== COP9 signalosome subunit 7A (COPS7A), Gallus gallus ==

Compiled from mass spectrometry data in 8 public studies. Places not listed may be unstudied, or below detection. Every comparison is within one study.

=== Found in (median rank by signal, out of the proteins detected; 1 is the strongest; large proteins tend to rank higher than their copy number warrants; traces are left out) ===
breast muscle [no. 530 of 1300 (1 study)]
liver [no. 1500 of 5300 (1 study)]
DT40 cells [no. 1600 of 5100 (2 studies)]
embryonic fibroblasts [no. 1500 of 2300 (1 study)]
chondrogenic micromass culture [no. 2400 of 5900 (1 study)]
brain [no. 3600 of 6300 (1 study)]
midbrain [no. 4000 of 5800 (1 study)]